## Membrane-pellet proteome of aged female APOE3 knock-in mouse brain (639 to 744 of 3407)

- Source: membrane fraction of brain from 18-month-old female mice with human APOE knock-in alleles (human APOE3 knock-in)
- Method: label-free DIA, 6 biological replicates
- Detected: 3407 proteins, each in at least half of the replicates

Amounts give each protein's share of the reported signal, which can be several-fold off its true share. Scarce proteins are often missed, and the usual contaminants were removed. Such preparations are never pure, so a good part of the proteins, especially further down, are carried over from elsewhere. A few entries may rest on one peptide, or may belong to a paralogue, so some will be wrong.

{"rank": 639, "gene": "Uba1", "accession": "Q02053", "protein": "Ubiquitin-like modifier-activating enzyme 1", "abundance (%)": 0.022, "usual location": "cytoplasm and mitochondrion"}
{"rank": 640, "gene": "Pdxk", "accession": "Q8K183", "protein": "Pyridoxal kinase", "abundance (%)": 0.022, "usual location": "cytoplasm and cytosol"}
{"rank": 641, "gene": "Fahd2a", "accession": "Q3TC72", "protein": "Oxaloacetate tautomerase Fahd2a, mitochondrial", "abundance (%)": 0.022, "usual location": "mitochondrion"}
{"rank": 642, "gene": "Afg3l2", "accession": "Q8JZQ2", "protein": "Mitochondrial inner membrane m-AAA protease component AFG3L2", "abundance (%)": 0.022, "usual location": "mitochondrion"}
{"rank": 643, "gene": "Add3", "accession": "Q9QYB5", "protein": "Gamma-adducin", "abundance (%)": 0.022, "usual location": "cytoplasm and cytoskeleton"}
{"rank": 644, "gene": "Hdgfl3", "accession": "Q9JMG7", "protein": "Hepatoma-derived growth factor-related protein 3", "abundance (%)": 0.021, "usual location": "nucleus"}
{"rank": 645, "gene": "Flot1", "accession": "O08917", "protein": "Flotillin-1", "abundance (%)": 0.021, "usual location": "cell membrane and endosome"}
{"rank": 646, "gene": "Pitpna", "accession": "P53810", "protein": "Phosphatidylinositol transfer protein alpha isoform", "abundance (%)": 0.021, "usual location": "cytoplasm and nucleus"}
{"rank": 647, "gene": "Slc8a1", "accession": "P70414", "protein": "Sodium/calcium exchanger 1", "abundance (%)": 0.021, "usual location": "cell membrane"}
{"rank": 648, "gene": "Cryab", "accession": "P23927", "protein": "Alpha-crystallin B chain", "abundance (%)": 0.021, "usual location": "cytoplasm and cytosol"}
{"rank": 649, "gene": "Dhx9", "accession": "O70133", "protein": "ATP-dependent RNA helicase A", "abundance (%)": 0.021, "usual location": "nucleus and nucleoplasm"}
{"rank": 650, "gene": "Gosr2", "accession": "O35166", "protein": "Golgi SNAP receptor complex member 2", "abundance (%)": 0.021, "usual location": "Golgi and endoplasmic reticulum"}
{"rank": 651, "gene": "Acaa2", "accession": "Q8BWT1", "protein": "3-ketoacyl-CoA thiolase, mitochondrial", "abundance (%)": 0.021, "usual location": "mitochondrion"}
{"rank": 652, "gene": "Skp1", "accession": "Q9WTX5", "protein": "S-phase kinase-associated protein 1", "abundance (%)": 0.021, "usual location": ""}
{"rank": 653, "gene": "Dlg1", "accession": "Q811D0", "protein": "Disks large homolog 1", "abundance (%)": 0.021, "usual location": "cell membrane and basolateral cell membrane"}
{"rank": 654, "gene": "Mtfp1", "accession": "Q9CRB8", "protein": "Mitochondrial fission process protein 1", "abundance (%)": 0.021, "usual location": "mitochondrion"}
{"rank": 655, "gene": "Ank3", "accession": "G5E8K5", "protein": "Ankyrin-3", "abundance (%)": 0.021, "usual location": "cytoplasm and cytoskeleton"}
{"rank": 656, "gene": "Actr3", "accession": "Q99JY9", "protein": "Actin-related protein 3", "abundance (%)": 0.021, "usual location": "cytoplasm and cytoskeleton"}
{"rank": 657, "gene": "Tubb1", "accession": "A2AQ07", "protein": "Tubulin beta-1 chain", "abundance (%)": 0.021, "usual location": "cytoplasm and cytoskeleton"}
{"rank": 658, "gene": "H2bc26", "accession": "Q8CGP0", "protein": "Histone H2B type 3-B", "abundance (%)": 0.021, "usual location": "nucleus and chromosome"}
{"rank": 659, "gene": "Hpcal4", "accession": "Q8BGZ1", "protein": "Hippocalcin-like protein 4", "abundance (%)": 0.021, "usual location": ""}
{"rank": 660, "gene": "Rps13", "accession": "P62301", "protein": "Small ribosomal subunit protein uS15", "abundance (%)": 0.021, "usual location": "cytoplasm and nucleus"}
{"rank": 661, "gene": "Adcy5", "accession": "P84309", "protein": "Adenylate cyclase type 5", "abundance (%)": 0.021, "usual location": "cell membrane and cell projection"}
{"rank": 662, "gene": "Clic4", "accession": "Q9QYB1", "protein": "Chloride intracellular channel protein 4", "abundance (%)": 0.021, "usual location": "cytoplasm and cytoskeleton"}
{"rank": 663, "gene": "Uchl1", "accession": "Q9R0P9", "protein": "Ubiquitin carboxyl-terminal hydrolase isozyme L1", "abundance (%)": 0.021, "usual location": "cytoplasm and endoplasmic reticulum"}
{"rank": 664, "gene": "Gna13", "accession": "P27601", "protein": "Guanine nucleotide-binding protein subunit alpha-13", "abundance (%)": 0.021, "usual location": "membrane and melanosome"}
{"rank": 665, "gene": "Vapb", "accession": "Q9QY76", "protein": "Vesicle-associated membrane protein-associated protein B", "abundance (%)": 0.021, "usual location": "endoplasmic reticulum"}
{"rank": 666, "gene": "Srsf7", "accession": "Q8BL97", "protein": "Serine/arginine-rich splicing factor 7", "abundance (%)": 0.02, "usual location": "nucleus and cytoplasm"}
{"rank": 667, "gene": "Etfdh", "accession": "Q921G7", "protein": "Electron transfer flavoprotein-ubiquinone oxidoreductase, mitochondrial", "abundance (%)": 0.02, "usual location": "mitochondrion"}
{"rank": 668, "gene": "Prkacb", "accession": "P68181", "protein": "cAMP-dependent protein kinase catalytic subunit beta", "abundance (%)": 0.02, "usual location": "cytoplasm and cell membrane"}
{"rank": 669, "gene": "Fxyd6", "accession": "Q9D164", "protein": "FXYD domain-containing ion transport regulator 6", "abundance (%)": 0.02, "usual location": "cell membrane"}
{"rank": 670, "gene": "Ppp3r1", "accession": "Q63810", "protein": "Calcineurin subunit B type 1", "abundance (%)": 0.02, "usual location": "cytoplasm and cytosol"}
{"rank": 671, "gene": "Rplp2", "accession": "P99027", "protein": "Large ribosomal subunit protein P2", "abundance (%)": 0.02, "usual location": ""}
{"rank": 672, "gene": "Nlgn2", "accession": "Q69ZK9", "protein": "Neuroligin-2", "abundance (%)": 0.02, "usual location": "cell membrane and postsynaptic cell membrane"}
{"rank": 673, "gene": "Rpl4", "accession": "Q9D8E6", "protein": "Large ribosomal subunit protein uL4", "abundance (%)": 0.02, "usual location": "cytoplasm"}
{"rank": 674, "gene": "Hsd17b4", "accession": "P51660", "protein": "Peroxisomal multifunctional enzyme type 2", "abundance (%)": 0.02, "usual location": "peroxisome"}
{"rank": 675, "gene": "Rps28", "accession": "P62858", "protein": "Small ribosomal subunit protein eS28", "abundance (%)": 0.02, "usual location": "cytoplasm and cytosol"}
{"rank": 676, "gene": "Ganab", "accession": "Q8BHN3", "protein": "Neutral alpha-glucosidase AB", "abundance (%)": 0.02, "usual location": "endoplasmic reticulum and Golgi"}
{"rank": 677, "gene": "Hspg2", "accession": "Q05793", "protein": "Basement membrane-specific heparan sulfate proteoglycan core protein", "abundance (%)": 0.02, "usual location": "secreted and extracellular space"}
{"rank": 678, "gene": "Tomm22", "accession": "Q9CPQ3", "protein": "Mitochondrial import receptor subunit TOM22 homolog", "abundance (%)": 0.02, "usual location": "mitochondrion"}
{"rank": 679, "gene": "Atp8a1", "accession": "P70704", "protein": "Phospholipid-transporting ATPase IA", "abundance (%)": 0.02, "usual location": "cytoplasmic vesicle and secretory vesicle"}
{"rank": 680, "gene": "Flot2", "accession": "Q60634", "protein": "Flotillin-2", "abundance (%)": 0.02, "usual location": "cell membrane and membrane"}
{"rank": 681, "gene": "Cct8", "accession": "P42932", "protein": "T-complex protein 1 subunit theta", "abundance (%)": 0.02, "usual location": "cytoplasm and cytoskeleton"}
{"rank": 682, "gene": "Alb", "accession": "P07724", "protein": "Albumin", "abundance (%)": 0.02, "usual location": "secreted"}
{"rank": 683, "gene": "Lonp1", "accession": "Q8CGK3", "protein": "Lon protease homolog, mitochondrial", "abundance (%)": 0.02, "usual location": "mitochondrion"}
{"rank": 684, "gene": "Aak1", "accession": "Q3UHJ0", "protein": "AP2-associated protein kinase 1", "abundance (%)": 0.02, "usual location": "cell membrane and membrane"}
{"rank": 685, "gene": "Dpyd", "accession": "Q8CHR6", "protein": "Dihydropyrimidine dehydrogenase [NADP(+)]", "abundance (%)": 0.02, "usual location": "cytoplasm"}
{"rank": 686, "gene": "Pfn1", "accession": "P62962", "protein": "Profilin-1", "abundance (%)": 0.02, "usual location": "cytoplasm and cytoskeleton"}
{"rank": 687, "gene": "Lamb2", "accession": "Q61292", "protein": "Laminin subunit beta-2", "abundance (%)": 0.02, "usual location": "secreted and extracellular space"}
{"rank": 688, "gene": "Decr1", "accession": "Q9CQ62", "protein": "2,4-dienoyl-CoA reductase [(3E)-enoyl-CoA-producing], mitochondrial", "abundance (%)": 0.02, "usual location": "mitochondrion"}
{"rank": 689, "gene": "Gabrg2", "accession": "P22723", "protein": "Gamma-aminobutyric acid receptor subunit gamma-2", "abundance (%)": 0.02, "usual location": "postsynaptic cell membrane and cell membrane"}
{"rank": 690, "gene": "Acaa1a", "accession": "Q921H8", "protein": "3-ketoacyl-CoA thiolase A, peroxisomal", "abundance (%)": 0.019, "usual location": "peroxisome"}
{"rank": 691, "gene": "Rida", "accession": "P52760", "protein": "2-iminobutanoate/2-iminopropanoate deaminase", "abundance (%)": 0.019, "usual location": "cytoplasm and nucleus"}
{"rank": 692, "gene": "Actn4", "accession": "P57780", "protein": "Alpha-actinin-4", "abundance (%)": 0.019, "usual location": "nucleus and cytoplasm"}
{"rank": 693, "gene": "Ndufv3", "accession": "Q8BK30", "protein": "NADH dehydrogenase [ubiquinone] flavoprotein 3, mitochondrial", "abundance (%)": 0.019, "usual location": "mitochondrion"}
{"rank": 694, "gene": "Syt7", "accession": "Q9R0N7", "protein": "Synaptotagmin-7", "abundance (%)": 0.019, "usual location": "cell membrane and presynaptic cell membrane"}
{"rank": 695, "gene": "Caskin1", "accession": "Q6P9K8", "protein": "Caskin-1", "abundance (%)": 0.019, "usual location": "cytoplasm"}
{"rank": 696, "gene": "Slc6a17", "accession": "Q8BJI1", "protein": "Sodium-dependent neutral amino acid transporter SLC6A17", "abundance (%)": 0.019, "usual location": "cytoplasmic vesicle and secretory vesicle"}
{"rank": 697, "gene": "Pvalb", "accession": "P32848", "protein": "Parvalbumin alpha", "abundance (%)": 0.019, "usual location": ""}
{"rank": 698, "gene": "Srsf1", "accession": "Q6PDM2", "protein": "Serine/arginine-rich splicing factor 1", "abundance (%)": 0.019, "usual location": "cytoplasm and nucleus"}
{"rank": 699, "gene": "Adam23", "accession": "Q9R1V7", "protein": "Disintegrin and metalloproteinase domain-containing protein 23", "abundance (%)": 0.019, "usual location": "cell membrane and secreted"}
{"rank": 700, "gene": "Sgip1", "accession": "Q8VD37", "protein": "SH3-containing GRB2-like protein 3-interacting protein 1", "abundance (%)": 0.019, "usual location": "membrane and clathrin-coated pit"}
{"rank": 701, "gene": "Hnrnpdl", "accession": "Q9Z130", "protein": "Heterogeneous nuclear ribonucleoprotein D-like", "abundance (%)": 0.019, "usual location": "nucleus and cytoplasm"}
{"rank": 702, "gene": "Ctnnb1", "accession": "Q02248", "protein": "Catenin beta-1", "abundance (%)": 0.019, "usual location": "cytoplasm and nucleus"}
{"rank": 703, "gene": "Col4a2", "accession": "P08122", "protein": "Collagen alpha-2(IV) chain", "abundance (%)": 0.019, "usual location": "secreted and extracellular space"}
{"rank": 704, "gene": "Pip5k1c", "accession": "O70161", "protein": "Phosphatidylinositol 4-phosphate 5-kinase type-1 gamma", "abundance (%)": 0.019, "usual location": "cell membrane and endomembrane system"}
{"rank": 705, "gene": "Cd81", "accession": "P35762", "protein": "CD81 antigen", "abundance (%)": 0.019, "usual location": "cell membrane and basolateral cell membrane"}
{"rank": 706, "gene": "Homer1", "accession": "Q9Z2Y3", "protein": "Homer protein homolog 1", "abundance (%)": 0.019, "usual location": "cytoplasm and postsynaptic density"}
{"rank": 707, "gene": "Epb41l2", "accession": "O70318", "protein": "Band 4.1-like protein 2", "abundance (%)": 0.019, "usual location": "cytoplasm and cytoskeleton"}
{"rank": 708, "gene": "Tln1", "accession": "P26039", "protein": "Talin-1", "abundance (%)": 0.019, "usual location": "cell projection and ruffle membrane"}
{"rank": 709, "gene": "Rap2a", "accession": "Q80ZJ1", "protein": "Ras-related protein Rap-2a", "abundance (%)": 0.019, "usual location": "midbody and cell projection"}
{"rank": 710, "gene": "Rps6", "accession": "P62754", "protein": "Small ribosomal subunit protein eS6", "abundance (%)": 0.019, "usual location": "cytoplasm and nucleus"}
{"rank": 711, "gene": "Mt-Cyb", "accession": "P00158", "protein": "Cytochrome b", "abundance (%)": 0.019, "usual location": "mitochondrion"}
{"rank": 712, "gene": "Fau", "accession": "P62862", "protein": "Ubiquitin-like FUBI-ribosomal protein eS30 fusion protein", "abundance (%)": 0.019, "usual location": "nucleus and cytoplasm"}
{"rank": 713, "gene": "Arpc5", "accession": "Q9CPW4", "protein": "Actin-related protein 2/3 complex subunit 5", "abundance (%)": 0.019, "usual location": "cytoplasm and cytoskeleton"}
{"rank": 714, "gene": "Ndufb7", "accession": "Q9CR61", "protein": "NADH dehydrogenase [ubiquinone] 1 beta subcomplex subunit 7", "abundance (%)": 0.019, "usual location": "mitochondrion"}
{"rank": 715, "gene": "Dclk1", "accession": "Q9JLM8", "protein": "Serine/threonine-protein kinase DCLK1", "abundance (%)": 0.019, "usual location": ""}
{"rank": 716, "gene": "Kcnc3", "accession": "Q63959", "protein": "Voltage-gated potassium channel KCNC3", "abundance (%)": 0.019, "usual location": "cell membrane and presynaptic cell membrane"}
{"rank": 717, "gene": "Fth1", "accession": "P09528", "protein": "Ferritin heavy chain", "abundance (%)": 0.019, "usual location": "cytoplasm and cytoplasmic vesicle"}
{"rank": 718, "gene": "Hyou1", "accession": "Q9JKR6", "protein": "Hypoxia up-regulated protein 1", "abundance (%)": 0.019, "usual location": "endoplasmic reticulum"}
{"rank": 719, "gene": "Rpn1", "accession": "Q91YQ5", "protein": "Dolichyl-diphosphooligosaccharide--protein glycosyltransferase subunit 1", "abundance (%)": 0.019, "usual location": "endoplasmic reticulum"}
{"rank": 720, "gene": "Kctd12", "accession": "Q6WVG3", "protein": "BTB/POZ domain-containing protein KCTD12", "abundance (%)": 0.019, "usual location": "presynaptic cell membrane and postsynaptic cell membrane"}
{"rank": 721, "gene": "Myh9", "accession": "Q8VDD5", "protein": "Myosin-9", "abundance (%)": 0.019, "usual location": "cytoplasm and cytoskeleton"}
{"rank": 722, "gene": "Cdk1", "accession": "P11440", "protein": "Cyclin-dependent kinase 1", "abundance (%)": 0.018, "usual location": "nucleus and cytoplasm"}
{"rank": 723, "gene": "Dnajc6", "accession": "Q80TZ3", "protein": "Auxilin", "abundance (%)": 0.018, "usual location": "cytoplasmic vesicle and clathrin-coated vesicle"}
{"rank": 724, "gene": "Arhgap1", "accession": "Q5FWK3", "protein": "Rho GTPase-activating protein 1", "abundance (%)": 0.018, "usual location": "cytoplasm"}
{"rank": 725, "gene": "Rpl27", "accession": "P61358", "protein": "Large ribosomal subunit protein eL27", "abundance (%)": 0.018, "usual location": "cytoplasm and cytosol"}
{"rank": 726, "gene": "Iqsec1", "accession": "Q8R0S2", "protein": "IQ motif and SEC7 domain-containing protein 1", "abundance (%)": 0.018, "usual location": "cytoplasm and nucleus"}
{"rank": 727, "gene": "Hmox2", "accession": "O70252", "protein": "Heme oxygenase 2", "abundance (%)": 0.018, "usual location": "microsome membrane and endoplasmic reticulum"}
{"rank": 728, "gene": "Rpl23a", "accession": "P62751", "protein": "Large ribosomal subunit protein uL23", "abundance (%)": 0.018, "usual location": "cytoplasm and nucleus"}
{"rank": 729, "gene": "Pdk3", "accession": "Q922H2", "protein": "[Pyruvate dehydrogenase (acetyl-transferring)] kinase isozyme 3, mitochondrial", "abundance (%)": 0.018, "usual location": "mitochondrion"}
{"rank": 730, "gene": "Rhoa", "accession": "Q9QUI0", "protein": "Transforming protein RhoA", "abundance (%)": 0.018, "usual location": "cell membrane and cytoplasm"}
{"rank": 731, "gene": "Stx12", "accession": "Q9ER00", "protein": "Syntaxin-12", "abundance (%)": 0.018, "usual location": "endosome membrane and Golgi"}
{"rank": 732, "gene": "Atl1", "accession": "Q8BH66", "protein": "Atlastin-1", "abundance (%)": 0.018, "usual location": "endoplasmic reticulum and Golgi"}
{"rank": 733, "gene": "Olfm1", "accession": "O88998", "protein": "Noelin", "abundance (%)": 0.018, "usual location": "secreted and synapse"}
{"rank": 734, "gene": "Hnrnpa0", "accession": "Q9CX86", "protein": "Heterogeneous nuclear ribonucleoprotein A0", "abundance (%)": 0.018, "usual location": "nucleus"}
{"rank": 735, "gene": "Ptprs", "accession": "B0V2N1", "protein": "Receptor-type tyrosine-protein phosphatase S", "abundance (%)": 0.018, "usual location": "cell membrane and cell projection"}
{"rank": 736, "gene": "Cct2", "accession": "P80314", "protein": "T-complex protein 1 subunit beta", "abundance (%)": 0.018, "usual location": "cytoplasm"}
{"rank": 737, "gene": "Fis1", "accession": "Q9CQ92", "protein": "Mitochondrial fission 1 protein", "abundance (%)": 0.018, "usual location": "mitochondrion and peroxisome"}
{"rank": 738, "gene": "Rgs7", "accession": "O54829", "protein": "Regulator of G-protein signaling 7", "abundance (%)": 0.018, "usual location": "cytoplasm and cytosol"}
{"rank": 739, "gene": "Psat1", "accession": "Q99K85", "protein": "Phosphoserine aminotransferase", "abundance (%)": 0.018, "usual location": ""}
{"rank": 740, "gene": "Comtd1", "accession": "Q8BIG7", "protein": "Catechol O-methyltransferase domain-containing protein 1", "abundance (%)": 0.018, "usual location": "membrane"}
{"rank": 741, "gene": "Pdxp", "accession": "P60487", "protein": "Chronophin", "abundance (%)": 0.018, "usual location": "cytoplasm and cytosol"}
{"rank": 742, "gene": "Tcp1", "accession": "P11983", "protein": "T-complex protein 1 subunit alpha", "abundance (%)": 0.018, "usual location": "cytoplasm and cytosol"}
{"rank": 743, "gene": "Dynlrb1", "accession": "P62627", "protein": "Dynein light chain roadblock-type 1", "abundance (%)": 0.018, "usual location": "cytoplasm and cytoskeleton"}
{"rank": 744, "gene": "Sec22b", "accession": "O08547", "protein": "Vesicle-trafficking protein SEC22b", "abundance (%)": 0.018, "usual location": "endoplasmic reticulum and Golgi"}